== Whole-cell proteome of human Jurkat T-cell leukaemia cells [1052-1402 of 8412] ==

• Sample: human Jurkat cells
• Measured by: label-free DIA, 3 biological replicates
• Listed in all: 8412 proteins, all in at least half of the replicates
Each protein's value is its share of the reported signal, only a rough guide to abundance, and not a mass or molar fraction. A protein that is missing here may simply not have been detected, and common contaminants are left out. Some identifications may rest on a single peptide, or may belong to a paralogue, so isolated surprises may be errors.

Gene	Accession	Description	Amount (%)	Detected in
LARS2	Q15031	Leucine--tRNA ligase, mitochondrial	0.016	3/3
TOMM20	Q15388	Mitochondrial import receptor subunit TOM20 homolog	0.016	3/3
DNAJC9	Q8WXX5	DnaJ homolog subfamily C member 9	0.016	3/3
FAT1	Q14517	Protocadherin Fat 1	0.016	3/3
SRP54	P61011	Signal recognition particle subunit SRP54	0.016	3/3
TMEM109	Q9BVC6	Voltage-gated monoatomic cation channel TMEM109	0.016	3/3
FARSA	Q9Y285	Phenylalanine--tRNA ligase alpha subunit	0.016	3/3
TUBB2A	Q13885	Tubulin beta-2A chain	0.016	3/3
PCM1	Q15154	Pericentriolar material 1 protein	0.016	3/3
BAG6	P46379	Large proline-rich protein BAG6	0.016	3/3
PRPF31	Q8WWY3	U4/U6 small nuclear ribonucleoprotein Prp31	0.016	3/3
CHMP2A	O43633	Charged multivesicular body protein 2a	0.015	3/3
GRK2	P25098	Beta-adrenergic receptor kinase 1	0.015	3/3
EIF3K	Q9UBQ5	Eukaryotic translation initiation factor 3 subunit K	0.015	3/3
USP5	P45974	Ubiquitin carboxyl-terminal hydrolase 5	0.015	3/3
CLPP	Q16740	ATP-dependent Clp protease proteolytic subunit, mitochondrial	0.015	3/3
SEPTIN2	Q15019	Septin-2	0.015	3/3
PRDX4	Q13162	Peroxiredoxin-4	0.015	3/3
PPM1G	O15355	Protein phosphatase 1G	0.015	3/3
ABCD3	P28288	ATP-binding cassette sub-family D member 3	0.015	3/3
PSMC6	P62333	26S proteasome regulatory subunit 10B	0.015	3/3
POLL	Q5JQP7	DNA polymerase lambda	0.015	3/3
VPS35	Q96QK1	Vacuolar protein sorting-associated protein 35	0.015	3/3
MARCKSL1	P49006	MARCKS-related protein	0.015	3/3
BSG	P35613	Basigin	0.015	3/3
UFD1	Q92890	Ubiquitin recognition factor in ER-associated degradation protein 1	0.015	3/3
CRIP1	P50238	Cysteine-rich protein 1	0.015	3/3
CIAPIN1	Q6FI81	Anamorsin	0.015	3/3
RAD23B	P54727	UV excision repair protein RAD23 homolog B	0.015	3/3
TTC1	Q99614	Tetratricopeptide repeat protein 1	0.015	3/3
CRKL	P46109	Crk-like protein	0.015	3/3
WBP11	Q9Y2W2	WW domain-binding protein 11	0.015	3/3
MRPL12	P52815	Large ribosomal subunit protein bL12m	0.015	3/3
SUCLA2	Q9P2R7	Succinate--CoA ligase [ADP-forming] subunit beta, mitochondrial	0.015	3/3
NUP54	Q7Z3B4	Nucleoporin p54	0.015	3/3
PSAP	P07602	Prosaposin	0.015	3/3
LYPLA1	O75608	Acyl-protein thioesterase 1	0.015	3/3
API5	Q9BZZ5	Apoptosis inhibitor 5	0.015	3/3
ATP6V1B2	P21281	V-type proton ATPase subunit B, brain isoform	0.015	3/3
AIP	O00170	AH receptor-interacting protein	0.015	3/3
UBE2K	P61086	Ubiquitin-conjugating enzyme E2 K	0.015	3/3
EIF4G2	P78344	Eukaryotic translation initiation factor 4 gamma 2	0.015	3/3
PPP2R2A	P63151	Serine/threonine-protein phosphatase 2A 55 kDa regulatory subunit B alpha isoform	0.015	3/3
MT-CO2	P00403	Cytochrome c oxidase subunit 2	0.015	3/3
HADHA	P40939	Trifunctional enzyme subunit alpha, mitochondrial	0.015	3/3
MTCH2	Q9Y6C9	Mitochondrial carrier homolog 2	0.015	3/3
EIF3L	Q9Y262	Eukaryotic translation initiation factor 3 subunit L	0.015	3/3
CZIB	Q9NWV4	CXXC motif containing zinc binding protein	0.015	3/3
LSM14A	Q8ND56	Protein LSM14 homolog A	0.015	3/3
SRP68	Q9UHB9	Signal recognition particle subunit SRP68	0.015	3/3
COPS7B	Q9H9Q2	COP9 signalosome complex subunit 7b	0.015	3/3
ADSL	P30566	Adenylosuccinate lyase	0.015	3/3
CLASP2	O75122	CLIP-associating protein 2	0.015	3/3
NAMPT	P43490	Nicotinamide phosphoribosyltransferase	0.015	3/3
SLC25A11	Q02978	Mitochondrial 2-oxoglutarate/malate carrier protein	0.015	3/3
PSME3	P61289	Proteasome activator complex subunit 3	0.015	3/3
LCLAT1	Q6UWP7	Lysocardiolipin acyltransferase 1	0.015	3/3
EHD1	Q9H4M9	EH domain-containing protein 1	0.015	3/3
CTNNBL1	Q8WYA6	Beta-catenin-like protein 1	0.015	3/3
TIMM44	O43615	Mitochondrial import inner membrane translocase subunit TIM44	0.015	3/3
TTLL12	Q14166	Tubulin--tyrosine ligase-like protein 12	0.015	3/3
ELMO1	Q92556	Engulfment and cell motility protein 1	0.015	3/3
MAPRE2	Q15555	Microtubule-associated protein RP/EB family member 2	0.015	3/3
ARFGEF1	Q9Y6D6	Brefeldin A-inhibited guanine nucleotide-exchange protein 1	0.015	3/3
ARPC5L	Q9BPX5	Actin-related protein 2/3 complex subunit 5-like protein	0.015	3/3
RFC5	P40937	Replication factor C subunit 5	0.015	3/3
ZC3H15	Q8WU90	Zinc finger CCCH domain-containing protein 15	0.015	3/3
CD2BP2	O95400	CD2 antigen cytoplasmic tail-binding protein 2	0.014	3/3
RNPS1	Q15287	RNA-binding protein with serine-rich domain 1	0.014	3/3
TRAPPC4	Q9Y296	Trafficking protein particle complex subunit 4	0.014	3/3
MCTS1	Q9ULC4	Malignant T-cell-amplified sequence 1	0.014	3/3
PSPC1	Q8WXF1	Paraspeckle component 1	0.014	3/3
IGF2R	P11717	Cation-independent mannose-6-phosphate receptor	0.014	3/3
ASS1	P00966	Argininosuccinate synthase	0.014	3/3
CSTF2	P33240	Cleavage stimulation factor subunit 2	0.014	3/3
UBE2M	P61081	NEDD8-conjugating enzyme Ubc12	0.014	3/3
ATP5F1D	P30049	ATP synthase F(1) complex subunit delta, mitochondrial	0.014	3/3
AKR7A2	O43488	Aflatoxin B1 aldehyde reductase member 2	0.014	3/3
PSMC3	P17980	26S proteasome regulatory subunit 6A	0.014	3/3
TIMM13	Q9Y5L4	Mitochondrial import inner membrane translocase subunit Tim13	0.014	3/3
PCMT1	P22061	Protein-L-isoaspartate(D-aspartate) O-methyltransferase	0.014	3/3
CHORDC1	Q9UHD1	Cysteine and histidine-rich domain-containing protein 1	0.014	3/3
CORO1C	Q9ULV4	Coronin-1C	0.014	3/3
VPS13C	Q709C8	Intermembrane lipid transfer protein VPS13C	0.014	3/3
NAA50	Q9GZZ1	N-alpha-acetyltransferase 50	0.014	3/3
ARL6IP5	O75915	PRA1 family protein 3	0.014	3/3
COPB1	P53618	Coatomer subunit beta	0.014	3/3
PES1	O00541	Pescadillo homolog	0.014	3/3
PGM2	Q96G03	Phosphopentomutase	0.014	3/3
BLMH	Q13867	Bleomycin hydrolase	0.014	3/3
RAE1	P78406	mRNA export factor RAE1	0.014	3/3
LASP1	Q14847	LIM and SH3 domain protein 1	0.014	3/3
KIF5C	O60282	Kinesin heavy chain isoform 5C	0.014	3/3
EMD	P50402	Emerin	0.014	3/3
ATP1B3	P54709	Sodium/potassium-transporting ATPase subunit beta-3	0.014	3/3
APBA2	Q99767	Amyloid-beta A4 precursor protein-binding family A member 2	0.014	3/3
UBE4B	O95155	Ubiquitin conjugation factor E4 B	0.014	3/3
SPCS3	P61009	Signal peptidase complex subunit 3	0.014	3/3
CBX5	P45973	Chromobox protein homolog 5	0.014	3/3
XRCC1	P18887	DNA repair protein XRCC1	0.014	3/3
PAFAH1B1	P43034	Platelet-activating factor acetylhydrolase IB subunit beta	0.014	3/3
PLIN3	O60664	Perilipin-3	0.014	3/3
NECAP2	Q9NVZ3	Adaptin ear-binding coat-associated protein 2	0.014	3/3
CAPN1	P07384	Calpain-1 catalytic subunit	0.014	3/3
MYBBP1A	Q9BQG0	Myb-binding protein 1A	0.014	3/3
TSR1	Q2NL82	Pre-rRNA-processing protein TSR1 homolog	0.014	3/3
RTN3	O95197	Reticulon-3	0.014	3/3
TMED10	P49755	Transmembrane emp24 domain-containing protein 10	0.014	3/3
MAP2K2	P36507	Dual specificity mitogen-activated protein kinase kinase 2	0.014	3/3
ERO1A	Q96HE7	ERO1-like protein alpha	0.014	3/3
KTN1	Q86UP2	Kinectin	0.014	3/3
PTPN11	Q06124	Tyrosine-protein phosphatase non-receptor type 11	0.014	3/3
ANKRD28	O15084	Serine/threonine-protein phosphatase 6 regulatory ankyrin repeat subunit A	0.014	3/3
SF3B4	Q15427	Splicing factor 3B subunit 4	0.014	3/3
DNM1L	O00429	Dynamin-1-like protein	0.014	3/3
DDX47	Q9H0S4	Probable ATP-dependent RNA helicase DDX47	0.014	3/3
USO1	O60763	General vesicular transport factor p115	0.014	3/3
POTEJ	P0CG39	POTE ankyrin domain family member J	0.014	3/3
ILKAP	Q9H0C8	Integrin-linked kinase-associated serine/threonine phosphatase 2C	0.014	3/3
DDX23	Q9BUQ8	Probable ATP-dependent RNA helicase DDX23	0.014	3/3
LGALS3	P17931	Galectin-3	0.014	2/3
PGK2	P07205	Phosphoglycerate kinase 2	0.014	3/3
PUF60	Q9UHX1	Poly(U)-binding-splicing factor PUF60	0.014	3/3
SCAMP3	O14828	Secretory carrier-associated membrane protein 3	0.014	3/3
PSPH	P78330	Phosphoserine phosphatase	0.014	3/3
CPNE3	O75131	Copine-3	0.014	3/3
BYSL	Q13895	Bystin	0.014	3/3
OXCT1	P55809	Succinyl-CoA:3-ketoacid coenzyme A transferase 1, mitochondrial	0.014	3/3
POLDIP2	Q9Y2S7	Polymerase delta-interacting protein 2	0.014	3/3
IDH3B	O43837	Isocitrate dehydrogenase [NAD] subunit beta, mitochondrial	0.014	3/3
PI4KA	P42356	Phosphatidylinositol 4-kinase alpha	0.014	3/3
IK	Q13123	Protein Red	0.014	3/3
UBE2S	Q16763	Ubiquitin-conjugating enzyme E2 S	0.014	3/3
TRNT1	Q96Q11	CCA tRNA nucleotidyltransferase 1, mitochondrial	0.014	3/3
PTPRCAP	Q14761	Protein tyrosine phosphatase receptor type C-associated protein	0.014	3/3
GTPBP4	Q9BZE4	GTP-binding protein 4	0.014	3/3
NAT10	Q9H0A0	RNA cytidine acetyltransferase	0.014	3/3
ERGIC1	Q969X5	Endoplasmic reticulum-Golgi intermediate compartment protein 1	0.013	3/3
CSNK2A2	P19784	Casein kinase II subunit alpha'	0.013	3/3
ATP5IF1	Q9UII2	ATPase inhibitor, mitochondrial	0.013	3/3
MAP4	E7EVA0	Microtubule-associated protein	0.013	3/3
CYC1	P08574	Cytochrome c1, heme protein, mitochondrial	0.013	3/3
AMOTL2	Q9Y2J4	Angiomotin-like protein 2	0.013	3/3
TRAPPC3	O43617	Trafficking protein particle complex subunit 3	0.013	3/3
SLC25A12	O75746	Electrogenic aspartate/glutamate antiporter SLC25A12, mitochondrial	0.013	3/3
CLPTM1L	Q96KA5	Lipid scramblase CLPTM1L	0.013	3/3
NUTF2	P61970	Nuclear transport factor 2	0.013	3/3
PFDN4	Q9NQP4	Prefoldin subunit 4	0.013	3/3
SMCHD1	A6NHR9	Structural maintenance of chromosomes flexible hinge domain-containing protein 1	0.013	3/3
FASN	P49327	Fatty acid synthase	0.013	3/3
SURF4	O15260	Surfeit locus protein 4	0.013	3/3
RFC1	P35251	Replication factor C subunit 1	0.013	3/3
CTR9	Q6PD62	RNA polymerase-associated protein CTR9 homolog	0.013	3/3
SPCS1	A0A5F9YFS9	Microsomal signal peptidase 12 kDa subunit	0.013	3/3
PGRMC2	O15173	Membrane-associated progesterone receptor component 2	0.013	3/3
SUPT6H	Q7KZ85	Transcription elongation factor SPT6	0.013	3/3
CDC5L	Q99459	Cell division cycle 5-like protein	0.013	3/3
COX17	Q14061	Cytochrome c oxidase copper chaperone	0.013	3/3
DBNL	Q9UJU6	Drebrin-like protein	0.013	3/3
COPS4	Q9BT78	COP9 signalosome complex subunit 4	0.013	3/3
NAXE	Q8NCW5	NAD(P)H-hydrate epimerase	0.013	3/3
NIPSNAP1	Q9BPW8	Protein NipSnap homolog 1	0.013	3/3
BCCIP	Q9P287	BRCA2 and CDKN1A-interacting protein	0.013	3/3
TFDP1	Q14186	Transcription factor Dp-1	0.013	3/3
POMP	Q9Y244	Proteasome maturation protein	0.013	3/3
MRPS34	P82930	Small ribosomal subunit protein mS34	0.013	3/3
MAN2C1	Q9NTJ4	Alpha-mannosidase 2C1	0.013	3/3
KIF2A	O00139	Kinesin-like protein KIF2A	0.013	3/3
GRHPR	Q9UBQ7	Glyoxylate reductase/hydroxypyruvate reductase	0.013	3/3
TRIR	Q9BQ61	Telomerase RNA component interacting RNase	0.013	3/3
SLC25A4	P12235	ADP/ATP translocase 1	0.013	3/3
ATP5MC1/ATP5MC3/ATP5MC2	P05496	ATP synthase F(0) complex subunit C1, mitochondrial	0.013	3/3
NSDHL	Q15738	Sterol-4-alpha-carboxylate 3-dehydrogenase, decarboxylating	0.013	3/3
CPT1A	P50416	Carnitine O-palmitoyltransferase 1, liver isoform	0.013	3/3
SKIC8	Q9GZS3	Superkiller complex protein 8	0.013	3/3
ATG3	Q9NT62	Ubiquitin-like-conjugating enzyme ATG3	0.013	3/3
SAMM50	Q9Y512	Sorting and assembly machinery component 50 homolog	0.013	3/3
SART1	O43290	U4/U6.U5 tri-snRNP-associated protein 1	0.013	3/3
GABARAPL2	P60520	Gamma-aminobutyric acid receptor-associated protein-like 2	0.013	3/3
AASDHPPT	Q9NRN7	L-aminoadipate-semialdehyde dehydrogenase-phosphopantetheinyl transferase	0.013	3/3
FAH	P16930	Fumarylacetoacetase	0.013	3/3
CASP3	P42574	Caspase-3	0.013	3/3
A0A096LPI6	A0A096LPI6	Utp12 domain-containing protein	0.013	3/3
PDCD4	Q53EL6	Programmed cell death protein 4	0.013	3/3
DNAJB11	Q9UBS4	DnaJ homolog subfamily B member 11	0.013	3/3
TOMM22	Q9NS69	Mitochondrial import receptor subunit TOM22 homolog	0.013	3/3
MYEF2	A0A0A0MR39	Myelin expression factor 2	0.013	3/3
GRWD1	Q9BQ67	Glutamate-rich WD repeat-containing protein 1	0.013	3/3
TPP2	P29144	Tripeptidyl-peptidase 2	0.013	3/3
WDR33	Q9C0J8	pre-mRNA 3' end processing protein WDR33	0.013	3/3
MYG1	Q9HB07	MYG1 exonuclease	0.013	3/3
ZC3H11A	O75152	Zinc finger CCCH domain-containing protein 11A	0.013	3/3
FXR1	P51114	RNA-binding protein FXR1	0.013	3/3
SMS	P52788	Spermine synthase	0.013	3/3
DYNLRB1	Q9NP97	Dynein light chain roadblock-type 1	0.013	3/3
UBAP2L	Q14157	Ubiquitin-associated protein 2-like	0.013	3/3
TOR1AIP1	Q5JTV8	Torsin-1A-interacting protein 1	0.013	3/3
PWP1	Q13610	Periodic tryptophan protein 1 homolog	0.013	3/3
GLRX	P35754	Glutaredoxin-1	0.013	3/3
XPNPEP1	Q9NQW7	Xaa-Pro aminopeptidase 1	0.013	3/3
TRBC1	P01850	T cell receptor beta constant 1	0.013	3/3
MACROD1	Q9BQ69	ADP-ribose glycohydrolase MACROD1	0.013	3/3
ATP5MK	Q96IX5	ATP synthase F(0) complex subunit k, mitochondrial	0.013	3/3
BRI3BP	Q8WY22	BRI3-binding protein	0.013	3/3
ATXN10	Q9UBB4	Ataxin-10	0.013	3/3
CNIH4	Q9P003	Protein cornichon homolog 4	0.013	3/3
UBE2D2	P62837	Ubiquitin-conjugating enzyme E2 D2	0.013	3/3
PDCD6	O75340	Programmed cell death protein 6	0.013	3/3
ATL3	Q6DD88	Atlastin-3	0.013	3/3
BAG2	O95816	BAG family molecular chaperone regulator 2	0.013	3/3
SRP72	O76094	Signal recognition particle subunit SRP72	0.013	3/3
SPCS2	Q15005	Signal peptidase complex subunit 2	0.012	3/3
SNX1	Q13596	Sorting nexin-1	0.012	3/3
PMPCA	Q10713	Mitochondrial-processing peptidase subunit alpha	0.012	3/3
NFS1	Q9Y697	Cysteine desulfurase	0.012	3/3
LOC122394732	A0A1B0GW15	Uncharacterized protein	0.012	3/3
NSF	P46459	Vesicle-fusing ATPase	0.012	3/3
COPS8	Q99627	COP9 signalosome complex subunit 8	0.012	3/3
RBM12	Q9NTZ6	RNA-binding protein 12	0.012	3/3
DCPS	Q96C86	m7GpppX diphosphatase	0.012	3/3
DHX16	O60231	Pre-mRNA-splicing factor ATP-dependent RNA helicase DHX16	0.012	3/3
URM1	Q9BTM9	Ubiquitin-related modifier 1	0.012	3/3
CARM1	Q86X55	Histone-arginine methyltransferase CARM1	0.012	3/3
CBFB	Q13951	Core-binding factor subunit beta	0.012	3/3
HAX1	O00165	HCLS1-associated protein X-1	0.012	3/3
CNPY2	Q9Y2B0	Protein canopy homolog 2	0.012	3/3
ATP6V1F	Q16864	V-type proton ATPase subunit F	0.012	3/3
TMEM120A	Q9BXJ8	Transmembrane protein 120A	0.012	3/3
EFHD2	Q96C19	EF-hand domain-containing protein D2	0.012	3/3
CYFIP1	Q7L576	Cytoplasmic FMR1-interacting protein 1	0.012	3/3
NUP43	Q8NFH3	Nucleoporin Nup43	0.012	3/3
TSFM	P43897	Elongation factor Ts, mitochondrial	0.012	3/3
PFN3	P60673	Profilin-3	0.012	3/3
SNX3	O60493	Sorting nexin-3	0.012	3/3
PRPSAP2	O60256	Phosphoribosyl pyrophosphate synthase-associated protein 2	0.012	3/3
ECHS1	P30084	Enoyl-CoA hydratase, mitochondrial	0.012	3/3
TLN2	Q9Y4G6	Talin-2	0.012	3/3
IARS2	Q9NSE4	Isoleucine--tRNA ligase, mitochondrial	0.012	3/3
DHCR7	Q9UBM7	7-dehydrocholesterol reductase	0.012	3/3
PDS5A	Q29RF7	Sister chromatid cohesion protein PDS5 homolog A	0.012	3/3
MED30	Q96HR3	Mediator of RNA polymerase II transcription subunit 30	0.012	3/3
ACSS1	Q9NUB1	Acetyl-coenzyme A synthetase 2-like, mitochondrial	0.012	3/3
HSPBP1	Q9NZL4	Hsp70-binding protein 1	0.012	3/3
PPP1R21	Q6ZMI0	Protein phosphatase 1 regulatory subunit 21	0.012	3/3
DPY30	Q9C005	Protein dpy-30 homolog	0.012	3/3
PRPF6	O94906	Pre-mRNA-processing factor 6	0.012	3/3
WDR43	Q15061	WD repeat-containing protein 43	0.012	3/3
CASP6	P55212	Caspase-6	0.012	3/3
DERL1	Q9BUN8	Derlin-1	0.012	3/3
TERF2IP	Q9NYB0	Telomeric repeat-binding factor 2-interacting protein 1	0.012	3/3
POLD1	P28340	DNA polymerase delta catalytic subunit	0.012	3/3
GLOD4	Q9HC38	Glyoxalase domain-containing protein 4	0.012	3/3
DSCC1	Q9BVC3	Sister chromatid cohesion protein DCC1	0.012	3/3
EIF1AY	O14602	Eukaryotic translation initiation factor 1A, Y-chromosomal	0.012	3/3
NUDT1	P36639	Oxidized purine nucleoside triphosphate hydrolase	0.012	3/3
NUP62	P37198	Nuclear pore glycoprotein p62	0.012	3/3
LONP1	K7EKE6	Lon protease homolog, mitochondrial	0.012	3/3
COPS3	Q9UNS2	COP9 signalosome complex subunit 3	0.012	3/3
PPP2R1B	P30154	Serine/threonine-protein phosphatase 2A 65 kDa regulatory subunit A beta isoform	0.012	3/3
STK26	Q9P289	Serine/threonine-protein kinase 26	0.012	3/3
SCOC	Q9UIL1	Short coiled-coil protein	0.012	3/3
ISY1	Q9ULR0	Pre-mRNA-splicing factor ISY1 homolog	0.012	3/3
TCERG1	O14776	Transcription elongation regulator 1	0.012	3/3
CLUH	O75153	Clustered mitochondria protein homolog	0.012	3/3
EDEM1	Q92611	ER degradation-enhancing alpha-mannosidase-like protein 1	0.012	3/3
PRPF4	O43172	U4/U6 small nuclear ribonucleoprotein Prp4	0.012	3/3
PAK1	Q13153	Serine/threonine-protein kinase PAK 1	0.012	3/3
KYAT3	Q6YP21	Kynurenine--oxoglutarate transaminase 3	0.012	3/3
DENR	O43583	Density-regulated protein	0.012	3/3
METAP1	P53582	Methionine aminopeptidase 1	0.012	3/3
BAG1	Q99933	BAG family molecular chaperone regulator 1	0.012	3/3
DDX24	Q9GZR7	ATP-dependent RNA helicase DDX24	0.012	3/3
PRPF40A	O75400	Pre-mRNA-processing factor 40 homolog A	0.012	3/3
GLA	P06280	Alpha-galactosidase A	0.012	3/3
LEF1	Q9UJU2	Lymphoid enhancer-binding factor 1	0.012	3/3
FMR1	Q06787	Fragile X messenger ribonucleoprotein 1	0.012	3/3
SEPHS1	P49903	Selenide, water dikinase 1	0.012	3/3
GCLM	P48507	Glutamate--cysteine ligase regulatory subunit	0.012	3/3
CAB39	Q9Y376	Calcium-binding protein 39	0.012	3/3
MTREX	P42285	Exosome RNA helicase MTR4	0.012	3/3
RPA1	P27694	Replication protein A 70 kDa DNA-binding subunit	0.012	3/3
DOHH	Q9BU89	Deoxyhypusine hydroxylase	0.012	3/3
PPP1CC	P36873	Serine/threonine-protein phosphatase PP1-gamma catalytic subunit	0.012	3/3
HLTF	Q14527	Helicase-like transcription factor	0.012	3/3
USP39	Q53GS9	Ubiquitin carboxyl-terminal hydrolase 39	0.012	3/3
CLTB	P09497	Clathrin light chain B	0.012	3/3
PSMB4	P28070	Proteasome subunit beta type-4	0.012	3/3
PSMD3	O43242	26S proteasome non-ATPase regulatory subunit 3	0.012	3/3
CDC27	P30260	Cell division cycle protein 27 homolog	0.012	3/3
MTDH	Q86UE4	Protein LYRIC	0.012	3/3
TUBG1	P23258	Tubulin gamma-1 chain	0.012	3/3
RANBP2	P49792	E3 SUMO-protein ligase RanBP2	0.012	3/3
OARD1	Q9Y530	ADP-ribose glycohydrolase OARD1	0.012	3/3
RPL37A	P61513	Large ribosomal subunit protein eL43	0.012	3/3
RECQL5	O94762	ATP-dependent DNA helicase Q5	0.012	3/3
SMNDC1	O75940	Survival of motor neuron-related-splicing factor 30	0.011	3/3
PITPNA	Q00169	Phosphatidylinositol transfer protein alpha isoform	0.011	3/3
PIN4	Q9Y237	Peptidyl-prolyl cis-trans isomerase NIMA-interacting 4	0.011	3/3
FASTKD5	Q7L8L6	FAST kinase domain-containing protein 5, mitochondrial	0.011	3/3
TIMM9	Q9Y5J7	Mitochondrial import inner membrane translocase subunit Tim9	0.011	3/3
PXYLP1	Q8TE99	2-phosphoxylose phosphatase 1	0.011	3/3
RBM26	Q5T8P6	RNA-binding protein 26	0.011	3/3
COPS6	Q7L5N1	COP9 signalosome complex subunit 6	0.011	3/3
UHRF1	Q96T88	E3 ubiquitin-protein ligase UHRF1	0.011	3/3
ATP6V1E1	P36543	V-type proton ATPase subunit E 1	0.011	3/3
TOMM34	Q15785	Mitochondrial import receptor subunit TOM34	0.011	3/3
CCDC124	Q96CT7	Coiled-coil domain-containing protein 124	0.011	3/3
NNT	Q13423	NAD(P) transhydrogenase, mitochondrial	0.011	3/3
TSNAX	Q99598	Translin-associated protein X	0.011	3/3
ENY2	Q9NPA8	Transcription and mRNA export factor ENY2	0.011	3/3
TRBV12-3	P01733	T cell receptor beta variable 12-3	0.011	3/3
BZW1	Q7L1Q6	eIF5-mimic protein 2	0.011	3/3
AMPD2	Q01433	AMP deaminase 2	0.011	3/3
UBE2A	P49459	Ubiquitin-conjugating enzyme E2 A	0.011	3/3
SON	P18583	Protein SON	0.011	3/3
DCTPP1	Q9H773	dCTP pyrophosphatase 1	0.011	3/3
GFUS	Q13630	GDP-L-fucose synthase	0.011	3/3
GSS	P48637	Glutathione synthetase	0.011	3/3
NTMT1	Q9BV86	N-terminal Xaa-Pro-Lys N-methyltransferase 1	0.011	3/3
SF3B5	Q9BWJ5	Splicing factor 3B subunit 5	0.011	3/3
TBRG4	Q969Z0	FAST kinase domain-containing protein 4	0.011	3/3
COA6	Q5JTJ3	Cytochrome c oxidase assembly factor 6 homolog	0.011	3/3
YY1	P25490	Transcriptional repressor protein YY1	0.011	3/3
COX7A2	P14406	Cytochrome c oxidase subunit 7A2, mitochondrial	0.011	3/3
ESYT1	Q9BSJ8	Extended synaptotagmin-1	0.011	3/3
PREB	Q9HCU5	Guanine nucleotide-exchange factor SEC12	0.011	3/3
CISD2	Q8N5K1	CDGSH iron-sulfur domain-containing protein 2	0.011	3/3
TMEM135	Q86UB9	Transmembrane protein 135	0.011	3/3
REEP3	Q6NUK4	Receptor expression-enhancing protein 3	0.011	3/3
SRRM1	Q8IYB3	Serine/arginine repetitive matrix protein 1	0.011	3/3
CHD1	O14646	Chromodomain-helicase-DNA-binding protein 1	0.011	3/3
RNF114	Q9Y508	E3 ubiquitin-protein ligase RNF114	0.011	3/3
SQOR	Q9Y6N5	Sulfide:quinone oxidoreductase, mitochondrial	0.011	3/3
CUL3	Q13618	Cullin-3	0.011	3/3
SF1	Q15637	Splicing factor 1	0.011	3/3
RRP9	O43818	U3 small nucleolar RNA-interacting protein 2	0.011	3/3
ABHD14B	Q96IU4	Putative protein-lysine deacylase ABHD14B	0.011	3/3
NUP155	O75694	Nuclear pore complex protein Nup155	0.011	3/3
BBS1	Q8NFJ9	BBSome complex member BBS1	0.011	3/3
DDI2	Q5TDH0	Protein DDI1 homolog 2	0.011	3/3
ACADVL	P49748	Very long-chain specific acyl-CoA dehydrogenase, mitochondrial	0.011	3/3
NPLOC4	Q8TAT6	Nuclear protein localization protein 4 homolog	0.011	3/3
PYCR1	P32322	Pyrroline-5-carboxylate reductase 1, mitochondrial	0.011	3/3
CDK5	Q00535	Cyclin-dependent kinase 5	0.011	3/3
TIMM50	Q3ZCQ8	Mitochondrial import inner membrane translocase subunit TIM50	0.011	3/3
FAM120A	Q9NZB2	Constitutive coactivator of PPAR-gamma-like protein 1	0.011	3/3
RBM17	Q96I25	Splicing factor 45	0.011	3/3
MYO18A	Q92614	Unconventional myosin-XVIIIa	0.011	3/3
ACAA1	P09110	3-ketoacyl-CoA thiolase, peroxisomal	0.011	3/3
ACYP1	P07311	Acylphosphatase-1	0.011	3/3
SRPK2	P78362	SRSF protein kinase 2	0.011	3/3